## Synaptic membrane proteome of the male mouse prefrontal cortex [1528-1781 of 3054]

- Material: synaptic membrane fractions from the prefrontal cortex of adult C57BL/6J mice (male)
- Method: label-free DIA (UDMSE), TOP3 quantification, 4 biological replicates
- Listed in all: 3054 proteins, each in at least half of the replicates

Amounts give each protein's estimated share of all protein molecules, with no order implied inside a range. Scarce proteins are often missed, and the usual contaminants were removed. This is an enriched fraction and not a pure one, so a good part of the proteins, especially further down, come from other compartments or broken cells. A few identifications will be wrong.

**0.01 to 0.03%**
Symbol	Known location
Acadm	mitochondrion
Acsl4	mitochondrion and peroxisome
Actr1b	cytoplasm and cytoskeleton
Adcy2	membrane and cell membrane
Adcyap1r1	cell membrane
Adgrl2	postsynaptic cell membrane
Agap1	cytoplasm
Agfg1	nucleus and cytoplasmic vesicle
Agpat3	endoplasmic reticulum and nucleus
Ahcy	cytoplasm and melanosome
Ak2	mitochondrion
Akr1a1	cytoplasm and cytosol
Aldh4a1	mitochondrion
Anxa7	
Apmap	membrane
Apoo	mitochondrion and endoplasmic reticulum
Armcx3	mitochondrion and cytoplasm
Asap1	cytoplasm and membrane
Asic1	cell membrane and postsynaptic cell membrane
Atm	nucleus and cytoplasmic vesicle
Atp12a	apical cell membrane
Atp2a3	endoplasmic reticulum and sarcoplasmic reticulum membrane
Atp5mk	mitochondrion
Atp6v1g2	melanosome and cytoplasmic vesicle
Atr	nucleus and chromosome
Bcat1	cytoplasm
Bcr	postsynaptic density and cell projection
Bltp2	cell membrane and endoplasmic reticulum
Brsk2	cytoplasm and cytoskeleton
C5	secreted and target cell membrane
Cacna2d2	membrane
Calb1	
Capza1	cytoplasm and cytoskeleton
Cat	peroxisome
Ccdc51	mitochondrion
Cd9	cell membrane and membrane
Cdc42bpb	cytoplasm and cell membrane
Cdh6	cell membrane
Cep135	cytoplasm and cytoskeleton
Cep170	cytoplasm and cytoskeleton
Cep295	cytoplasm and cytoskeleton
Cfl2	nucleus and cytoplasm
Chl1	cell membrane and secreted
Clip1	cytoplasm and cytoskeleton
Clpb	mitochondrion
Cmas	nucleus
Cnpy2	endoplasmic reticulum
Cnr1	cell membrane and mitochondrion
Comtd1	membrane
Cux1	nucleus
Cyfip1	cytoplasm and perinuclear region
Daam1	cytoplasm and cytoskeleton
Dbt	mitochondrion
Dctn4	cytoplasm and cytoskeleton
Ddx39b	nucleus and cytoplasm
Ddx3x	cell membrane and nucleus
Dgke	membrane and cytoplasm
Dhrs7	endoplasmic reticulum
Dip2b	cell projection and dendrite
Dnah17	cytoplasm and cytoskeleton
Dnajb4	cytoplasm and cell membrane
Dnajc5	cytoplasm and cytosol
Dock11	
Dock2	endomembrane system and cytoplasm
Dstn	
Dync1i2	cytoplasm and cytoskeleton
Eci2	mitochondrion and peroxisome
Ecsit	cytoplasm and nucleus
Eea1	cytoplasm and early endosome membrane
Emc10	secreted and endoplasmic reticulum
Emc3	endoplasmic reticulum
Enah	cytoplasm and cytoskeleton
Enpp6	cell membrane
Ep400	nucleus
Epb41	nucleus and cytoplasm
Erh	nucleus
Ermn	cytoplasm and cytoskeleton
Erp44	endoplasmic reticulum
Exoc1	midbody and midbody ring
Fabp5	cytoplasm and nucleus
Fabp7	cytoplasm
Fahd1	mitochondrion and cytoplasm
Fam131b	
Fam136a	
Fam171b	cytoplasmic granule and membrane
Farsa	cytoplasm
Fat2	cell membrane and cell junction
Fbxl16	
Fdx2	mitochondrion
Fermt2	cytoplasm and cell cortex
Fhl2	cytoplasm and nucleus
Frrs1l	cell membrane and synapse
Gad2	cytoplasm and cytosol
Gfra2	cell membrane
Gldc	mitochondrion
Gnat3	cytoplasm
Gpc4	cell membrane and secreted
Gsr	mitochondrion and cytoplasm
H1-0	nucleus and chromosome
H2bu2	nucleus and chromosome
Hadh	mitochondrion and nucleus
Hcn2	cell membrane
Hmcn1	secreted and extracellular space
Hnrnpf	nucleus and nucleoplasm
Homer2	cytoplasm and cell membrane
Hsbp1	nucleus
Hspa1a	cytoplasm and nucleus
Il1rapl1	cell membrane and cytoplasm
Ilf2	nucleus and nucleolus
Isoc2a	cytoplasm and nucleus
Ist1	cytoplasmic vesicle and cytoplasm
Itsn1	endomembrane system and synapse
Jcad	cell junction and adherens junction
Kcnj10	membrane and basolateral cell membrane
Kif5c	cytoplasm and cytoskeleton
Lamtor1	lysosome and late endosome membrane
Lars2	mitochondrion
Lin7a	cell membrane and basolateral cell membrane
Lin7b	cell membrane and basolateral cell membrane
Lin7c	cell membrane and basolateral cell membrane
Lingo2	membrane
Lmbrd2	cell membrane
Lpcat4	endoplasmic reticulum
Lrrc4b	membrane and presynaptic cell membrane
Luzp1	cytoplasm and cytoskeleton
Lzts3	synapse and postsynaptic density
M6pr	lysosome
Map6d1	Golgi and cytoplasm
Map7d2	cytoplasm and cytoskeleton
Marchf5	mitochondrion and endoplasmic reticulum
Marcksl1	cytoplasm and cytoskeleton
Mast3	cytoplasm
Me2	mitochondrion
Mlec	endoplasmic reticulum
Mprip	cytoplasm and cytoskeleton
Mroh2b	cytoplasm and cytoplasmic vesicle
Mrpl40	mitochondrion
Mrps26	mitochondrion
Mrps9	mitochondrion
Mrtfb	nucleus
Msn	cell membrane and cytoplasm
Mthfd1	cytoplasm
Mtor	lysosome and endoplasmic reticulum
Myadm	membrane
Mylk	cytoplasm and cell projection
Myo6	Golgi and nucleus
Naca	cytoplasm and nucleus
Nadk2	mitochondrion
Nars1	cytoplasm
Nav1	cytoplasm and cytoskeleton
Naxe	mitochondrion and secreted
Nbea	membrane and endomembrane system
Nectin1	cell membrane and cell junction
Nf1	nucleus and nucleolus
Nlrx1	mitochondrion
Nme2	cytoplasm and cell projection
Nsfl1c	nucleus and Golgi
Nucb1	Golgi and cytoplasm
Nwd1	cytoplasm and cytosol
Osbpl8	endoplasmic reticulum and nucleus
Pa2g4	cytoplasm and nucleus
Pacs1	Golgi
Pak2	cytoplasm and nucleus
Pde4d	cytoplasm and membrane
Pdxk	cytoplasm and cytosol
Pitpnm2	endomembrane system and cytoplasm
Pld3	endoplasmic reticulum and lysosome
Plekha6	
Plpbp	
Plxna2	cell membrane
Plxnb2	cell membrane
Plxnd1	cell membrane and cell projection
Ppp2cb	cytoplasm and nucleus
Ppp2r5b	cytoplasm
Praf2	endosome membrane
Prdx4	cytoplasm and endoplasmic reticulum
Preb	endoplasmic reticulum and nucleus
Prr7	cell membrane and postsynaptic cell membrane
Psma6	cytoplasm and nucleus
Psmb6	cytoplasm and nucleus
Psmc5	cytoplasm and nucleus
Psmd11	
Psmd12	
Ptn	secreted
Ptpn5	endoplasmic reticulum and cytoplasm
Ptpra	cell membrane and cell junction
Ptprn2	cytoplasmic vesicle and secretory vesicle membrane
Rab11fip2	cell membrane and recycling endosome membrane
Rab12	recycling endosome membrane and lysosome
Rab23	cell membrane and cytoplasm
Rab31	early endosome and Golgi
Ran	nucleus and cytoplasm
Rap2c	cytoplasm and recycling endosome membrane
Rbmxl1	nucleus
Rdh11	endoplasmic reticulum
Rell2	cell membrane
Rgs17	membrane and synapse
Rgs7bp	nucleus and cytoplasm
Rhot2	mitochondrion
Rpl26	cytoplasm
Rpl30	cytoplasm
Rps15a	cytoplasm and nucleus
Rps6	cytoplasm and nucleus
S100b	cytoplasm and nucleus
Scn9a	cell membrane and cell projection
Scrib	cell membrane and cell junction
Sdcbp	cell junction and focal adhesion
Sec62	endoplasmic reticulum
Slc12a2	basolateral cell membrane
Slc12a6	cell membrane and basolateral cell membrane
Slc16a1	cell membrane and basolateral cell membrane
Slc25a44	mitochondrion
Slirp	mitochondrion and nucleus
Smap1	cell membrane
Smarca5	nucleus and chromosome
Smc1a	nucleus and chromosome
Smchd1	chromosome
Sorcs3	cell membrane and synaptic cell membrane
Spen	nucleus
Stk11	nucleus and cytoplasm
Strn3	cytoplasm and membrane
Synm	cytoplasm and cytoskeleton
Syt2	cytoplasmic vesicle and secretory vesicle
Syt3	cell membrane and cytoplasmic vesicle
Tcea1	nucleus
Tceal5	nucleus
Tecpr1	cytoplasmic vesicle and autophagosome membrane
Tenm1	cell membrane and cytoplasm
Tfrc	cell membrane and melanosome
Timm8b	mitochondrion
Tm9sf2	endosome membrane and Golgi
Tmed9	endoplasmic reticulum and Golgi
Tmem11	mitochondrion
Tnrc18	
Tomm40l	mitochondrion
Tpr	nucleus and nuclear pore complex
Trappc9	Golgi and endoplasmic reticulum
Trpv2	cell membrane and cytoplasm
Tsfm	mitochondrion
Ttc19	mitochondrion
Twf1	cytoplasm and cytoskeleton
Ubap2l	nucleus and chromosome
Unc13b	cytoplasm and membrane
Uqcc2	mitochondrion
Vamp4	Golgi
Vcpip1	nucleus and cytoplasm
Vps13a	mitochondrion and endoplasmic reticulum
Vps33a	cytoplasmic vesicle and late endosome membrane
Vps45	Golgi and endosome membrane
Vps51	Golgi and recycling endosome
Vti1b	early endosome membrane and late endosome membrane
Xkr4	cell membrane
Zmpste24	endoplasmic reticulum and nucleus
Znf318	nucleus